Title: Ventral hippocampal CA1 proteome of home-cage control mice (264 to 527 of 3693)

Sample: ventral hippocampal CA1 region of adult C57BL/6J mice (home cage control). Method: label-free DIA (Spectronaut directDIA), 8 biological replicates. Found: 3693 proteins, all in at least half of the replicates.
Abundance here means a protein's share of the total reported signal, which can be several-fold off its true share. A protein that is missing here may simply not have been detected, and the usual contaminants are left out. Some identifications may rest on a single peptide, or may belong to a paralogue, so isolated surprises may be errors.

Cytoplasmic dynein 1 heavy chain 1 (Dync1h1): 700 ppm; GTP:AMP phosphotransferase AK3, mitochondrial (Ak3): 690 ppm; Apolipoprotein E (Apoe): 690 ppm; Inositol monophosphatase 1 (Impa1): 690 ppm; CDGSH iron-sulfur domain-containing protein 1 (Cisd1): 690 ppm; Transgelin-3 (Tagln3): 690 ppm; Methylglutaconyl-CoA hydratase, mitochondrial (Auh): 690 ppm; Stress-induced-phosphoprotein 1 (Stip1): 680 ppm; Carbonic anhydrase 2 (Ca2): 680 ppm; D-beta-hydroxybutyrate dehydrogenase, mitochondrial (Bdh1): 680 ppm; Endoplasmin (Hsp90b1): 670 ppm; Poly(rC)-binding protein 1 (Pcbp1): 670 ppm; Heat shock 70 kDa protein 4L (Hspa4l): 670 ppm; NADH dehydrogenase [ubiquinone] 1 beta subcomplex subunit 11, mitochondrial (Ndufb11): 670 ppm; Reticulon-4 (Rtn4): 670 ppm; Actin-related protein 2/3 complex subunit 5-like protein (Arpc5l): 670 ppm; UMP-CMP kinase (Cmpk1): 660 ppm; Parkinson disease protein 7 homolog (Park7): 660 ppm; Ras-related protein Rab-7a (Rab7a): 660 ppm.
Microtubule-associated protein RP/EB family member 3 (Mapre3): 660 ppm; AP-2 complex subunit sigma (Ap2s1): 660 ppm; Small ribosomal subunit protein uS2 (Rpsa): 650 ppm; Paralemmin-1 (Palm): 650 ppm; NAD-dependent protein deacetylase sirtuin-2 (Sirt2): 650 ppm; Reticulon-3 (Rtn3): 650 ppm; Heterogeneous nuclear ribonucleoprotein U (Hnrnpu): 650 ppm; T-complex protein 1 subunit theta (Cct8): 650 ppm; Succinate--CoA ligase [ADP/GDP-forming] subunit alpha, mitochondrial (Suclg1): 640 ppm; Myelin-associated glycoprotein (Mag): 640 ppm; Large ribosomal subunit protein mL46 (Mrpl46): 640 ppm; Neurofascin (Nfasc): 640 ppm; Band 4.1-like protein 3 (Epb41l3): 630 ppm; Heat shock 70 kDa protein 4 (Hspa4): 630 ppm; NADH dehydrogenase [ubiquinone] iron-sulfur protein 2, mitochondrial (Ndufs2): 620 ppm; Solute carrier family 2, facilitated glucose transporter member 3 (Slc2a3): 620 ppm; Heterogeneous nuclear ribonucleoprotein D0 (Hnrnpd): 620 ppm; Mitochondrial 2-oxoglutarate/malate carrier protein (Slc25a11): 610 ppm; Puromycin-sensitive aminopeptidase (Npepps): 610 ppm.
MICOS complex subunit Mic60 (Immt): 610 ppm; Tyrosine-protein phosphatase non-receptor type substrate 1 (Sirpa): 610 ppm; Unconventional myosin-Va (Myo5a): 600 ppm; NADH dehydrogenase [ubiquinone] 1 beta subcomplex subunit 10 (Ndufb10): 600 ppm; Aldehyde dehydrogenase, mitochondrial (Aldh2): 600 ppm; Prohibitin-2 (Phb2): 600 ppm; Tropomyosin alpha-3 chain (Tpm3): 600 ppm; Destrin (Dstn): 600 ppm; Heat shock 70 kDa protein 12A (Hspa12a): 600 ppm; S-formylglutathione hydrolase (Esd): 590 ppm; AP-2 complex subunit alpha-2 (Ap2a2): 590 ppm; Small ribosomal subunit protein eS25 (Rps25): 590 ppm; Adaptin ear-binding coat-associated protein 1 (Necap1): 590 ppm; Clathrin light chain B (Cltb): 590 ppm; Homer protein homolog 1 (Homer1): 590 ppm; Glutamine amidotransferase-like class 1 domain-containing protein 3, mitochondrial (Gatd3): 590 ppm; Endoplasmic reticulum chaperone BiP (Hspa5): 590 ppm; Sarcoplasmic/endoplasmic reticulum calcium ATPase 2 (Atp2a2): 590 ppm; Elongation factor 1-gamma (Eef1g): 580 ppm.
Elongation factor 2 (Eef2): 580 ppm; Elongation factor 1-alpha 2 (Eef1a2): 580 ppm; Pyruvate carboxylase, mitochondrial (Pc): 580 ppm; Alpha-soluble NSF attachment protein (Napa): 570 ppm; Guanine nucleotide-binding protein G(i) subunit alpha-1 (Gnai1): 570 ppm; Actin-related protein 2/3 complex subunit 2 (Arpc2): 570 ppm; V-type proton ATPase subunit D (Atp6v1d): 570 ppm; Rho-related GTP-binding protein RhoB (Rhob): 560 ppm; Acyl-coenzyme A thioesterase 13 (Acot13): 560 ppm; Large ribosomal subunit protein uL15 (Rpl27a): 560 ppm; Glutathione S-transferase Mu 5 (Gstm5): 550 ppm; Glutaminase kidney isoform, mitochondrial (Gls): 550 ppm; Actin-related protein 2/3 complex subunit 4 (Arpc4): 550 ppm; T-complex protein 1 subunit beta (Cct2): 550 ppm; Dihydropyrimidinase-related protein 5 (Dpysl5): 550 ppm; Sodium/potassium-transporting ATPase subunit beta-2 (Atp1b2): 550 ppm; Coactosin-like protein (Cotl1): 540 ppm; Cytoplasmic FMR1-interacting protein 2 (Cyfip2): 540 ppm; Lactoylglutathione lyase (Glo1): 540 ppm.
Phosphatidylinositol 4-kinase alpha (Pi4ka): 540 ppm; Hippocalcin-like protein 4 (Hpcal4): 540 ppm; S-phase kinase-associated protein 1 (Skp1): 540 ppm; Auxilin (Dnajc6): 540 ppm; Vesicle-associated membrane protein 1 (Vamp1): 540 ppm; Proteasome subunit alpha type-4 (Psma4): 540 ppm; Electron transfer flavoprotein subunit beta (Etfb): 530 ppm; Cell adhesion molecule 2 (Cadm2): 530 ppm; NADH dehydrogenase [ubiquinone] flavoprotein 2, mitochondrial (Ndufv2): 530 ppm; Calcium/calmodulin-dependent protein kinase type II subunit delta (Camk2d): 530 ppm; Neuronal membrane glycoprotein M6-b (Gpm6b): 520 ppm; 5-oxoprolinase (Oplah): 520 ppm; Small ribosomal subunit protein RACK1 (Rack1): 520 ppm; Rho GTPase-activating protein 1 (Arhgap1): 520 ppm; Calnexin (Canx): 520 ppm; Heterogeneous nuclear ribonucleoprotein A3 (Hnrnpa3): 520 ppm; Plasma membrane calcium-transporting ATPase 2 (Atp2b2): 510 ppm; Heat shock-related 70 kDa protein 2 (Hspa2): 510 ppm; Small ribosomal subunit protein uS15 (Rps13): 510 ppm.
Clathrin coat assembly protein AP180 (Snap91): 510 ppm; Serine/threonine-protein phosphatase 2A activator (Ptpa): 510 ppm; NADH dehydrogenase [ubiquinone] iron-sulfur protein 8, mitochondrial (Ndufs8): 500 ppm; Glycogen synthase kinase-3 beta (Gsk3b): 500 ppm; Heat shock protein 105 kDa (Hsph1): 500 ppm; Heterogeneous nuclear ribonucleoproteins C1/C2 (Hnrnpc): 500 ppm; NAD(P)H-hydrate epimerase (Naxe): 500 ppm; Stathmin (Stmn1): 490 ppm; Sideroflexin-5 (Sfxn5): 490 ppm; Small ribosomal subunit protein uS11 (Rps14): 490 ppm; Ubiquitin carboxyl-terminal hydrolase 5 (Usp5): 490 ppm; Small ribosomal subunit protein uS13 (Rps18): 490 ppm; ARF GTPase-activating protein GIT1 (Git1): 490 ppm; Neurocan core protein (Ncan): 480 ppm; Vimentin (Vim): 480 ppm; Protein kinase C beta type (Prkcb): 480 ppm; Complexin-2 (Cplx2): 480 ppm; Actin-related protein 2 (Actr2): 480 ppm; Dual specificity mitogen-activated protein kinase kinase 1 (Map2k1): 480 ppm.
Actin-binding protein WASF1 (Wasf1): 480 ppm; ATP synthase F(0) complex subunit k, mitochondrial (Atp5mk): 470 ppm; Small ribosomal subunit protein uS4 (Rps9): 470 ppm; Small ribosomal subunit protein eS4 (Rps4x): 470 ppm; Rab GDP dissociation inhibitor beta (Gdi2): 470 ppm; Protein NipSnap homolog 1 (Nipsnap1): 470 ppm; ATP-dependent 6-phosphofructokinase, platelet type (Pfkp): 470 ppm; Protein phosphatase 1 regulatory subunit 7 (Ppp1r7): 460 ppm; Large ribosomal subunit protein eL6 (Rpl6): 460 ppm; Regulator of G-protein signaling 17 (Rgs17): 460 ppm; NADH dehydrogenase [ubiquinone] 1 beta subcomplex subunit 3 (Ndufb3): 460 ppm; Beta-adducin (Add2): 460 ppm; Electrogenic sodium bicarbonate cotransporter 1 (Slc4a4): 460 ppm; Membrane-associated progesterone receptor component 1 (Pgrmc1): 460 ppm; Ubiquitin thioesterase OTUB1 (Otub1): 460 ppm; Cullin-associated NEDD8-dissociated protein 1 (Cand1): 460 ppm; Dihydropteridine reductase (Qdpr): 460 ppm; Cytosolic acyl coenzyme A thioester hydrolase (Acot7): 450 ppm; N(G),N(G)-dimethylarginine dimethylaminohydrolase 1 (Ddah1): 450 ppm.
ATP-citrate synthase (Acly): 450 ppm; Nucleoside diphosphate kinase A (Nme1): 450 ppm; Glycerol-3-phosphate dehydrogenase 1-like protein (Gpd1l): 450 ppm; V-type proton ATPase subunit C 1 (Atp6v1c1): 450 ppm; Guanine nucleotide-binding protein G(z) subunit alpha (Gnaz): 450 ppm; Small ribosomal subunit protein eS6 (Rps6): 450 ppm; Sorting and assembly machinery component 50 homolog (Samm50): 440 ppm; Myosin regulatory light chain 12B (Myl12b): 440 ppm; AP2-associated protein kinase 1 (Aak1): 440 ppm; Glycerol-3-phosphate phosphatase (Pgp): 440 ppm; Isoaspartyl peptidase/L-asparaginase (Asrgl1): 440 ppm; Annexin A5 (Anxa5): 440 ppm; ATP synthase peripheral stalk subunit b, mitochondrial (Atp5pb): 440 ppm; Adenylyl cyclase-associated protein 1 (Cap1): 440 ppm; Sideroflexin-1 (Sfxn1): 440 ppm; Ras-related protein Rab-3D (Rab3d): 440 ppm, found in 7 of 8; Calcium-dependent secretion activator 1 (Cadps): 440 ppm; Mitochondrial import receptor subunit TOM70 (Tomm70): 440 ppm; Trifunctional enzyme subunit beta, mitochondrial (Hadhb): 440 ppm.
Cofilin-2 (Cfl2): 430 ppm; Septin-6 (Septin6): 430 ppm; Phosphoglucomutase-1 (Pgm1): 430 ppm; Synaptic vesicle glycoprotein 2B (Sv2b): 430 ppm; Copine-6 (Cpne6): 430 ppm; Protein NipSnap homolog 2 (Nipsnap2): 430 ppm; Neuromodulin (Gap43): 430 ppm; ATP-dependent RNA helicase DDX1 (Ddx1): 430 ppm; CB1 cannabinoid receptor-interacting protein 1 (Cnrip1): 430 ppm; Cell division control protein 42 homolog (Cdc42): 430 ppm; Proteasome subunit alpha type-1 (Psma1): 420 ppm; Voltage-dependent calcium channel subunit alpha-2/delta-1 (Cacna2d1): 420 ppm; Phosphoserine aminotransferase (Psat1): 420 ppm; Protein PALS2 (Pals2): 420 ppm; Fructosamine-3-kinase (Fn3k): 420 ppm; Nucleoside diphosphate kinase B (Nme2): 420 ppm; S-adenosylhomocysteine hydrolase-like protein 1 (Ahcyl1): 420 ppm; Ras-related protein Rab-1A (Rab1a): 420 ppm; Src substrate cortactin (Cttn): 420 ppm.
ATP-dependent 6-phosphofructokinase, muscle type (Pfkm): 420 ppm; Protein RUFY3 (Rufy3): 420 ppm; Ras/Rap GTPase-activating protein SynGAP (Syngap1): 410 ppm; Latexin (Lxn): 410 ppm; Hsc70-interacting protein (St13): 410 ppm; Vesicular glutamate transporter 1 (Slc17a7): 410 ppm; 5'-3' exonuclease PLD3 (Pld3): 410 ppm; Importin subunit beta-1 (Kpnb1): 410 ppm; 1-phosphatidylinositol 4,5-bisphosphate phosphodiesterase beta-1 (Plcb1): 410 ppm; Elongation factor 1-alpha 1 (Eef1a1): 400 ppm; Sodium- and chloride-dependent GABA transporter 1 (Slc6a1): 400 ppm; Ras-related protein Rab-3C (Rab3c): 400 ppm; Cytochrome b-c1 complex subunit 6, mitochondrial (Uqcrh): 400 ppm; Small ribosomal subunit protein uS8 (Rps15a): 400 ppm; Enoyl-CoA hydratase, mitochondrial (Echs1): 400 ppm; Proteasome subunit beta type-6 (Psmb6): 400 ppm; Protein lin-7 homolog A (Lin7a): 400 ppm; Serine--tRNA ligase, cytoplasmic (Sars1): 390 ppm; Heterogeneous nuclear ribonucleoprotein Q (Syncrip): 390 ppm.
Activator of 90 kDa heat shock protein ATPase homolog 1 (Ahsa1): 390 ppm; NADH dehydrogenase [ubiquinone] 1 beta subcomplex subunit 5, mitochondrial (Ndufb5): 390 ppm; Large ribosomal subunit protein uL30 (Rpl7): 390 ppm; Drebrin (Dbn1): 390 ppm; Na(+)/H(+) exchange regulatory cofactor NHE-RF1 (Nherf1): 390 ppm; Aldo-keto reductase family 1 member B1 (Akr1b1): 390 ppm; Methylmalonate-semialdehyde/malonate-semialdehyde dehydrogenase [acylating], mitochondrial (Aldh6a1): 390 ppm; Glutathione S-transferase omega-1 (Gsto1): 380 ppm; Endophilin-B2 (Sh3glb2): 380 ppm; Tropomodulin-2 (Tmod2): 380 ppm; AP-3 complex subunit beta-2 (Ap3b2): 380 ppm; Isocitrate dehydrogenase [NADP] cytoplasmic (Idh1): 380 ppm; Oxidation resistance protein 1 (Oxr1): 380 ppm; V-type proton ATPase subunit F (Atp6v1f): 380 ppm; Probable ATP-dependent RNA helicase DDX5 (Ddx5): 380 ppm; Guanine nucleotide-binding protein G(olf) subunit alpha (Gnal): 380 ppm; Gephyrin (Gphn): 380 ppm; Coronin-2A (Coro2a): 380 ppm; Glutamate receptor 2 (Gria2): 380 ppm.
T-complex protein 1 subunit alpha (Tcp1): 380 ppm; NADH dehydrogenase [ubiquinone] 1 alpha subcomplex subunit 12 (Ndufa12): 380 ppm; Serine/arginine-rich splicing factor 1 (Srsf1): 370 ppm; Adenosylhomocysteinase (Ahcy): 370 ppm; NADH dehydrogenase [ubiquinone] 1 alpha subcomplex subunit 9, mitochondrial (Ndufa9): 370 ppm; DnaJ homolog subfamily A member 2 (Dnaja2): 370 ppm; Peptidyl-prolyl cis-trans isomerase FKBP1A (Fkbp1a): 370 ppm; Fatty acid-binding protein, heart (Fabp3): 370 ppm; Hyaluronan and proteoglycan link protein 1 (Hapln1): 370 ppm; Large ribosomal subunit protein eL22 (Rpl22): 370 ppm; Ras-related protein Rab-14 (Rab14): 370 ppm; Sodium/calcium exchanger 2 (Slc8a2): 370 ppm; Large ribosomal subunit protein uL11 (Rpl12): 370 ppm; Isoleucine--tRNA ligase, mitochondrial (Iars2): 370 ppm; Cell adhesion molecule 3 (Cadm3): 370 ppm; Ankyrin repeat and sterile alpha motif domain-containing protein 1B (Anks1b): 370 ppm; Proteasome subunit beta type-1 (Psmb1): 370 ppm; Alanine--tRNA ligase, cytoplasmic (Aars1): 370 ppm; Nck-associated protein 1 (Nckap1): 360 ppm.
D-dopachrome decarboxylase (Ddt): 360 ppm; Serine/threonine-protein kinase PAK 1 (Pak1): 360 ppm; Glutamate receptor 1 (Gria1): 360 ppm; Cathepsin D (Ctsd): 360 ppm; Hypoxanthine-guanine phosphoribosyltransferase (Hprt1): 360 ppm; Guanine nucleotide-binding protein G(I)/G(S)/G(O) subunit gamma-7 (Gng7): 360 ppm; NADH dehydrogenase [ubiquinone] 1 subunit C2 (Ndufc2): 360 ppm; Pyridoxal kinase (Pdxk): 350 ppm; Pyruvate dehydrogenase protein X component, mitochondrial (Pdhx): 350 ppm; Glucose 1,6-bisphosphate synthase (Pgm2l1): 350 ppm; Vacuolar protein sorting-associated protein 35 (Vps35): 350 ppm; NADH dehydrogenase [ubiquinone] 1 alpha subcomplex subunit 5 (Ndufa5): 350 ppm; Lon protease homolog, mitochondrial (Lonp1): 350 ppm; DNA damage-binding protein 1 (Ddb1): 350 ppm; Dematin (Dmtn): 350 ppm; Kinesin-like protein KIF2A (Kif2a): 350 ppm; Large ribosomal subunit protein eL36 (Rpl36): 350 ppm; Phospholipid phosphatase 3 (Plpp3): 350 ppm; Thioredoxin-like protein 1 (Txnl1): 350 ppm.
Ferritin heavy chain (Fth1): 340 ppm; Protein-L-isoaspartate(D-aspartate) O-methyltransferase (Pcmt1): 340 ppm; Contactin-associated protein 1 (Cntnap1): 340 ppm; Transaldolase (Taldo1): 340 ppm; Annexin A6 (Anxa6): 340 ppm; Heterogeneous nuclear ribonucleoprotein L (Hnrnpl): 340 ppm; Alpha-actinin-1 (Actn1): 340 ppm; Small ribosomal subunit protein eS8 (Rps8): 340 ppm; Ryanodine receptor 2 (Ryr2): 340 ppm; Serine/threonine-protein kinase DCLK1 (Dclk1): 340 ppm; NADH dehydrogenase [ubiquinone] iron-sulfur protein 7, mitochondrial (Ndufs7): 330 ppm; Aldo-keto reductase family 1 member A1 (Akr1a1): 330 ppm; Vesicular inhibitory amino acid transporter (Slc32a1): 330 ppm; CAP-Gly domain-containing linker protein 2 (Clip2): 330 ppm; Alpha-synuclein (Snca): 330 ppm; Glyoxylate reductase/hydroxypyruvate reductase (Grhpr): 330 ppm; ATP synthase F(1) complex subunit delta, mitochondrial (Atp5f1d): 330 ppm.